## Short-chain acyl-CoA species in whole 5-day zebrafish larvae (Danio rerio)

Wild-type zebrafish larvae were exposed to DMSO vehicle from 4 to 5 days post-fertilization. Pools of ten whole larvae were extracted with 80% methanol. Short-chain acyl-coenzyme A thioesters were measured by HILIC Orbitrap LC-MS in positive ion mode. These acyl-CoAs are intermediates of fatty acid synthesis, the TCA cycle and amino acid breakdown.

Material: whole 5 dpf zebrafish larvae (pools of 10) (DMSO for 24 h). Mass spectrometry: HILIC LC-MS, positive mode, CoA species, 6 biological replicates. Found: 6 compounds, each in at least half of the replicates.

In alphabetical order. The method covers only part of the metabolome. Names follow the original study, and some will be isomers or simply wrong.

Acetyl-CoA; Isobutyryl-CoA; Isovaleryl-CoA; Malonyl-CoA; Propionyl-CoA; Succinyl-CoA.